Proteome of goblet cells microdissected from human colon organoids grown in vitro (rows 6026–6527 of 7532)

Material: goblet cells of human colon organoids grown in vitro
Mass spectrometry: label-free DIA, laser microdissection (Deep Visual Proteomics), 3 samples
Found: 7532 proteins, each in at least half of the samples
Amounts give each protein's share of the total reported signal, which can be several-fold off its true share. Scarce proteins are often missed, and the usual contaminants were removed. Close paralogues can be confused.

6026. UGT2B7  11 ppm, found in 2 of 3
6027. OTUD7B  11 ppm
6028. KNSTRN  11 ppm
6029. NEDD9  11 ppm
6030. RAB11FIP3  11 ppm
6031. TSEN54  11 ppm
6032. STK16  11 ppm
6033. GDAP2  11 ppm
6034. PTRH1  11 ppm
6035. PDCL  11 ppm
6036. BAG4  11 ppm
6037. TAOK1  11 ppm
6038. LCOR  11 ppm
6039. FOSL2  11 ppm
6040. MUL1  11 ppm
6041. MTTP  11 ppm, found in 2 of 3
6042. SCRN3  11 ppm
6043. RC3H1  11 ppm
6044. RAP2A  11 ppm
6045. ORC5  11 ppm
6046. FGD2  11 ppm, found in 2 of 3
6047. STC2  11 ppm
6048. FAM8A1  11 ppm
6049. HSPA12B  11 ppm
6050. RLIG1  11 ppm
6051. IL36G  11 ppm
6052. HKDC1  11 ppm
6053. PPP1R37  11 ppm
6054. SLC35A3  11 ppm
6055. CABIN1  11 ppm
6056. SLC39A10  11 ppm
6057. MTIF3  11 ppm
6058. CRACR2B  11 ppm
6059. C12orf57  11 ppm
6060. GFER  11 ppm
6061. PMM1  11 ppm
6062. PIGG  11 ppm
6063. SCPEP1  11 ppm
6064. SNX18  11 ppm
6065. CSNK1G2  11 ppm
6066. POLR3G  11 ppm, found in 2 of 3
6067. SPHK2  11 ppm
6068. KIFAP3  11 ppm
6069. TTC5  11 ppm
6070. NEU1  11 ppm
6071. CALCOCO1  11 ppm
6072. PHLDA1  11 ppm
6073. NCOA3  11 ppm
6074. SMC5  11 ppm
6075. USF2  11 ppm
6076. ABL1  11 ppm
6077. IL32  11 ppm, found in 2 of 3
6078. D2HGDH  11 ppm
6079. DNAJC30  11 ppm
6080. LPGAT1  11 ppm
6081. CYB5R4  11 ppm
6082. ATG12  11 ppm
6083. DCAF5  11 ppm
6084. TTF2  11 ppm
6085. HDDC2  11 ppm
6086. SGSH  11 ppm
6087. ANAPC15  11 ppm
6088. ATP11B  11 ppm
6089. UBTD2  11 ppm
6090. L1TD1  11 ppm
6091. GORAB  11 ppm
6092. SLC39A14  11 ppm
6093. CAP2  11 ppm
6094. NOTCH1  11 ppm
6095. MKRN1  11 ppm
6096. KDELR1  11 ppm
6097. ZNF511  11 ppm
6098. IRF2BPL  11 ppm
6099. STARD5  11 ppm
6100. PHF8  11 ppm
6101. SNX13  11 ppm
6102. RAB3IP  11 ppm
6103. TBC1D9  11 ppm
6104. GPAT4  11 ppm
6105. AVIL  11 ppm, found in 2 of 3
6106. NFRKB  11 ppm
6107. FABP4  11 ppm, found in 2 of 3
6108. ERI1  11 ppm
6109. RETREG2  11 ppm
6110. MED13  11 ppm
6111. SDC4  11 ppm
6112. FBXO3  11 ppm
6113. HSF1  11 ppm
6114. TBL1X  10 ppm
6115. PCGF2  10 ppm
6116. LRIF1  10 ppm
6117. TRIM26  10 ppm
6118. KRCC1  10 ppm
6119. PHC3  10 ppm
6120. WIPI2  10 ppm
6121. CKS1B  10 ppm
6122. RPL22L1  10 ppm
6123. SMC6  10 ppm
6124. LRCH3  10 ppm
6125. INPP4A  10 ppm
6126. PTEN  10 ppm
6127. ARHGEF37  10 ppm
6128. DDX11  10 ppm
6129. NHSL2  10 ppm, found in 2 of 3
6130. TMEM94  10 ppm
6131. TCN2  10 ppm, found in 2 of 3
6132. IFT25  10 ppm
6133. CYP4F12  10 ppm
6134. KIF16B  10 ppm
6135. ITPKA  10 ppm
6136. PARL  10 ppm
6137. GTF2H5  10 ppm
6138. HCK  10 ppm, found in 2 of 3
6139. SFXN5  10 ppm
6140. CCDC137  10 ppm
6141. ZNF219  10 ppm
6142. MED22  10 ppm
6143. KIRREL1  10 ppm
6144. EIF4EBP2  10 ppm
6145. NAALADL2  10 ppm
6146. COL5A3  10 ppm, found in 2 of 3
6147. MON1B  10 ppm
6148. CYP20A1  10 ppm
6149. EML1  10 ppm, found in 2 of 3
6150. ANKRD52  10 ppm
6151. GRAMD4  10 ppm
6152. MAML2  10 ppm
6153. OSBPL2  10 ppm
6154. CDK16  10 ppm
6155. HMMR  10 ppm
6156. AHR  10 ppm
6157. TNFRSF10B  10 ppm
6158. CDC37L1  10 ppm
6159. EAPP  10 ppm
6160. TRIM22  10 ppm
6161. USP9Y  10 ppm
6162. ZNF395  10 ppm
6163. RFXAP  10 ppm
6164. MAFG  10 ppm
6165. MCRIP2  10 ppm
6166. PUM2  10 ppm
6167. MTO1  10 ppm
6168. SLC25A46  10 ppm
6169. ZFC3H1  10 ppm
6170. ENPP4  10 ppm
6171. C4orf33  10 ppm
6172. MYZAP  10 ppm
6173. LPIN3  10 ppm
6174. EDEM2  10 ppm
6175. ETS2  10 ppm
6176. SNRNP48  10 ppm
6177. DMAC1  10 ppm
6178. PDCD2L  10 ppm
6179. HSPA1L  10 ppm
6180. MLKL  10 ppm
6181. NT5C3B  10 ppm
6182. TAF10  10 ppm
6183. ZWILCH  10 ppm
6184. ACY3  10 ppm, found in 2 of 3
6185. ARID5B  10 ppm
6186. LIPA  10 ppm
6187. PAN3  10 ppm
6188. STARD7  10 ppm
6189. FBXL18  10 ppm
6190. ANK1  10 ppm
6191. PRMT6  10 ppm
6192. RNGTT  10 ppm
6193. THEMIS2  10 ppm, found in 2 of 3
6194. CSMD1  10 ppm
6195. CD151  10 ppm
6196. INA  10 ppm
6197. EED  10 ppm
6198. SLC26A2  10 ppm
6199. CDC20  10 ppm
6200. KATNB1  10 ppm
6201. YEATS4  10 ppm
6202. IFRD2  10 ppm
6203. ALG6  10 ppm
6204. SECISBP2L  10 ppm
6205. SETMAR  10 ppm
6206. GET1  10 ppm
6207. SLC39A5  10 ppm
6208. MACC1  10 ppm
6209. PECR  10 ppm
6210. CCDC91  10 ppm
6211. MTFR1L  10 ppm
6212. TTC39A  10 ppm
6213. NCOA4  10 ppm
6214. MFSD9  10 ppm
6215. STOM  10 ppm
6216. DENND4A  10 ppm
6217. OSBPL5  10 ppm
6218. KIAA1191  10 ppm
6219. IGF1R  10 ppm
6220. CNOT8  10 ppm
6221. MAPKAP1  10 ppm
6222. DHRS13  10 ppm
6223. PRKG1  10 ppm
6224. COL7A1  10 ppm
6225. BRD1  10 ppm
6226. FBLN5  10 ppm, found in 2 of 3
6227. CEP55  9.9 ppm
6228. MEA1  9.9 ppm, found in 2 of 3
6229. EZH2  9.9 ppm
6230. PXMP4  9.9 ppm
6231. PLCE1  9.9 ppm
6232. OSBPL1A  9.9 ppm
6233. BPIFA1  9.9 ppm
6234. ZNF629  9.9 ppm
6235. TBC1D24  9.9 ppm
6236. FAM118B  9.9 ppm
6237. DPT  9.9 ppm
6238. KDM4C  9.9 ppm
6239. DNMBP  9.9 ppm
6240. NCAPG2  9.9 ppm
6241. LAGE3  9.9 ppm
6242. STS  9.9 ppm
6243. PPM1L  9.9 ppm
6244. F3  9.9 ppm
6245. TMEM53  9.9 ppm
6246. PHF10  9.9 ppm
6247. PLA2G4A  9.8 ppm
6248. PRKRIP1  9.8 ppm
6249. RNF14  9.8 ppm
6250. SEMG2  9.8 ppm
6251. CEP63  9.8 ppm
6252. MYO19  9.8 ppm
6253. SDR39U1  9.8 ppm
6254. TPRKB  9.8 ppm
6255. TUBA3C  9.8 ppm, found in 2 of 3
6256. LIPE  9.8 ppm
6257. BLTP3B  9.8 ppm
6258. DNAJB14  9.8 ppm
6259. OXR1  9.8 ppm
6260. NUP42  9.8 ppm
6261. R3HDM1  9.8 ppm, found in 2 of 3
6262. NSUN6  9.7 ppm
6263. FAS  9.7 ppm
6264. MSANTD2  9.7 ppm
6265. DDX51  9.7 ppm
6266. PVR  9.7 ppm
6267. TMEM201  9.7 ppm
6268. MOSPD2  9.7 ppm
6269. DFFB  9.7 ppm
6270. CCNL1  9.7 ppm
6271. MRFAP1  9.7 ppm
6272. BCAM  9.7 ppm
6273. TNFAIP8  9.7 ppm
6274. WDR54  9.7 ppm
6275. RPAIN  9.7 ppm
6276. ADPGK  9.7 ppm
6277. PSMG3  9.7 ppm
6278. SPRYD7  9.7 ppm
6279. PTAR1  9.6 ppm
6280. PTPN9  9.6 ppm
6281. ST6GAL1  9.6 ppm
6282. RRN3  9.6 ppm
6283. TBC1D1  9.6 ppm
6284. MAEA  9.6 ppm
6285. KLK6  9.6 ppm
6286. NDC80  9.6 ppm
6287. RSPRY1  9.6 ppm
6288. KCTD18  9.6 ppm
6289. URM1  9.6 ppm
6290. USP3  9.6 ppm
6291. ALDH1A3  9.6 ppm
6292. FMO5  9.6 ppm
6293. OLFML3  9.6 ppm
6294. CHP2  9.6 ppm
6295. MASTL  9.6 ppm
6296. UIMC1  9.6 ppm
6297. DROSHA  9.6 ppm
6298. PACS2  9.6 ppm
6299. DNAJB4  9.5 ppm
6300. DSCC1  9.5 ppm
6301. AKAP12  9.5 ppm, found in 2 of 3
6302. HAUS1  9.5 ppm
6303. USP43  9.5 ppm
6304. NUSAP1  9.5 ppm
6305. MED30  9.5 ppm
6306. GTF2H3  9.5 ppm
6307. CYGB  9.5 ppm, found in 2 of 3
6308. CXXC1  9.5 ppm
6309. GPAT3  9.5 ppm
6310. ATXN1L  9.5 ppm
6311. NRCAM  9.5 ppm
6312. IRS1  9.5 ppm
6313. KIAA1143  9.5 ppm
6314. ZER1  9.5 ppm
6315. FCF1  9.5 ppm
6316. IGSF9  9.5 ppm
6317. CASZ1  9.5 ppm
6318. CARD9  9.5 ppm
6319. HOMER1  9.5 ppm
6320. AUTS2  9.5 ppm
6321. CTSV  9.5 ppm, found in 2 of 3
6322. PLPP3  9.5 ppm
6323. JUNB  9.5 ppm
6324. POFUT2  9.4 ppm
6325. BEND3  9.4 ppm
6326. TTC17  9.4 ppm
6327. ALDH1L2  9.4 ppm
6328. YAE1  9.4 ppm
6329. PHETA1  9.4 ppm
6330. KIF3A  9.4 ppm
6331. GNPDA2  9.4 ppm
6332. CHUK  9.4 ppm
6333. CENPF  9.4 ppm
6334. PYROXD1  9.4 ppm
6335. LBP  9.4 ppm
6336. NKPD1  9.4 ppm
6337. MED19  9.4 ppm
6338. AP3M2  9.4 ppm
6339. FBXO45  9.4 ppm
6340. STEEP1  9.4 ppm
6341. LRRC8A  9.3 ppm
6342. POLR2M  9.3 ppm
6343. CALCOCO2  9.3 ppm
6344. TEFM  9.3 ppm
6345. NMT2  9.3 ppm
6346. TACC3  9.3 ppm
6347. USP25  9.3 ppm
6348. PPP1R18  9.3 ppm
6349. L1CAM  9.3 ppm
6350. DNAJC15  9.3 ppm
6351. HYCC2  9.3 ppm
6352. CBX4  9.3 ppm
6353. HAUS3  9.3 ppm
6354. TTC39B  9.3 ppm
6355. ARSD  9.3 ppm
6356. C1orf226  9.3 ppm
6357. ZNF592  9.3 ppm
6358. SMOC1  9.3 ppm
6359. TCF7L2  9.3 ppm
6360. PINX1  9.3 ppm
6361. SLFN5  9.3 ppm
6362. TSEN2  9.3 ppm
6363. ZNF414  9.3 ppm
6364. SHF  9.3 ppm
6365. RUNX1  9.3 ppm
6366. IPO13  9.2 ppm
6367. C14orf119  9.2 ppm
6368. COMMD1  9.2 ppm
6369. FAM204A  9.2 ppm
6370. SLC9A2  9.2 ppm
6371. ATF7  9.2 ppm
6372. ST3GAL1  9.2 ppm, found in 2 of 3
6373. PRB4  9.2 ppm
6374. PARP10  9.2 ppm
6375. RBIS  9.2 ppm
6376. GBP6  9.2 ppm, found in 2 of 3
6377. LRRC75A  9.2 ppm
6378. CACUL1  9.2 ppm
6379. WLS  9.2 ppm
6380. PMS1  9.2 ppm
6381. ANKRD12  9.2 ppm, found in 2 of 3
6382. TNK1  9.2 ppm
6383. ZNF579  9.2 ppm
6384. CYTH2  9.2 ppm
6385. XPO6  9.2 ppm
6386. ARHGAP45  9.2 ppm
6387. ABHD3  9.2 ppm
6388. NAA38  9.2 ppm
6389. ZNF280C  9.2 ppm
6390. PDPK1  9.1 ppm
6391. MTMR9  9.1 ppm
6392. SLBP  9.1 ppm
6393. ADCY6  9.1 ppm
6394. LRP6  9.1 ppm
6395. PPP2CB  9.1 ppm
6396. PPFIA3  9.1 ppm, found in 2 of 3
6397. HIRA  9.1 ppm
6398. TAF4  9.1 ppm
6399. SETD1A  9.1 ppm
6400. MAP4K4  9.1 ppm
6401. ZNF24  9.1 ppm
6402. ZC3H7A  9.1 ppm
6403. PIK3CB  9.1 ppm
6404. CST5  9.1 ppm
6405. RBPJ  9.1 ppm
6406. CPB2  9.1 ppm
6407. TTMP  9.1 ppm
6408. DMTN  9.1 ppm
6409. ARB2A  9.1 ppm
6410. MNX1  9.1 ppm
6411. CDC123  9 ppm
6412. CASP9  9 ppm
6413. CCDC117  9 ppm
6414. IFT88  9 ppm
6415. ING2  9 ppm
6416. NCF4  9 ppm, found in 2 of 3
6417. PPIP5K1  9 ppm
6418. ENTPD6  9 ppm
6419. CRADD  9 ppm
6420. DCP1B  9 ppm
6421. POLR3K  9 ppm
6422. DOCK2  9 ppm
6423. PKN1  9 ppm
6424. NAT14  9 ppm
6425. COX11  9 ppm
6426. KIF20B  9 ppm
6427. FBXL15  9 ppm
6428. ANO1  9 ppm
6429. RAB12  9 ppm
6430. SMG6  9 ppm
6431. PIBF1  9 ppm
6432. TRIM14  9 ppm
6433. LATS1  8.9 ppm
6434. YEATS2  8.9 ppm
6435. PCSK1  8.9 ppm
6436. DTWD2  8.9 ppm
6437. DGKZ  8.9 ppm
6438. SMARCAL1  8.9 ppm
6439. SLC30A6  8.9 ppm
6440. TRIM36  8.9 ppm
6441. ANKRD44  8.9 ppm
6442. HLA-E  8.9 ppm
6443. BPIFA2  8.9 ppm, found in 2 of 3
6444. TFDP1  8.9 ppm
6445. TBC1D14  8.9 ppm
6446. TENT2  8.9 ppm
6447. BRAP  8.9 ppm
6448. SLC6A6  8.9 ppm
6449. OGFOD1  8.9 ppm
6450. PIP5K1A  8.9 ppm
6451. MYH16  8.9 ppm
6452. CAVIN1  8.9 ppm, found in 2 of 3
6453. ACYP2  8.9 ppm
6454. BMP7  8.9 ppm
6455. CYB5R2  8.9 ppm
6456. CASD1  8.9 ppm, found in 2 of 3
6457. JMJD7  8.8 ppm
6458. KATNA1  8.8 ppm
6459. PLD2  8.8 ppm
6460. JPH2  8.8 ppm
6461. DUSP14  8.8 ppm, found in 2 of 3
6462. IBTK  8.8 ppm
6463. NAA80  8.8 ppm
6464. GPCPD1  8.8 ppm
6465. GPR108  8.8 ppm
6466. FUT4  8.8 ppm
6467. DYM  8.8 ppm
6468. MRPS18C  8.8 ppm
6469. CRYBG3  8.8 ppm
6470. CDCA8  8.8 ppm
6471. CLCN7  8.8 ppm
6472. CYBRD1  8.8 ppm
6473. DENND6A  8.8 ppm
6474. RALGAPA1  8.8 ppm
6475. KDF1  8.8 ppm
6476. SLC7A6  8.8 ppm
6477. MEST  8.7 ppm
6478. CCNYL1  8.7 ppm
6479. ATG2B  8.7 ppm
6480. CMTR2  8.7 ppm
6481. COX19  8.7 ppm
6482. AKT1  8.7 ppm
6483. NCS1  8.7 ppm
6484. SCG3  8.7 ppm
6485. L3MBTL3  8.7 ppm
6486. CMIP  8.7 ppm
6487. KDM6A  8.7 ppm
6488. ELL  8.7 ppm
6489. APOBEC3B  8.7 ppm
6490. CDR2  8.7 ppm
6491. FANCD2  8.7 ppm
6492. DOCK8  8.7 ppm
6493. GINS1  8.7 ppm
6494. LRRC8D  8.6 ppm
6495. SP1  8.6 ppm
6496. ARL2BP  8.6 ppm
6497. ADPRH  8.6 ppm
6498. APC  8.6 ppm
6499. PEX16  8.6 ppm
6500. E2F4  8.6 ppm
6501. MAP3K5  8.6 ppm
6502. SETDB1  8.6 ppm
6503. GNG2  8.6 ppm
6504. CASP5  8.6 ppm
6505. GPATCH11  8.6 ppm, found in 2 of 3
6506. C1RL  8.6 ppm
6507. GDAP1  8.6 ppm
6508. TBC1D30  8.6 ppm
6509. TRMU  8.6 ppm
6510. KAT6A  8.6 ppm
6511. FYN  8.6 ppm
6512. ALG14  8.6 ppm
6513. NOS1AP  8.6 ppm
6514. SLC25A29  8.5 ppm
6515. MRPL34  8.5 ppm
6516. PCID2  8.5 ppm
6517. LZTS2  8.5 ppm
6518. TRIM27  8.5 ppm
6519. YBX2  8.5 ppm
6520. ZNF280D  8.5 ppm
6521. TMEM54  8.5 ppm
6522. YIF1A  8.5 ppm
6523. DOCK10  8.5 ppm, found in 2 of 3
6524. MIB1  8.5 ppm
6525. PHLPP2  8.5 ppm
6526. GALNS  8.5 ppm
6527. IRF2  8.5 ppm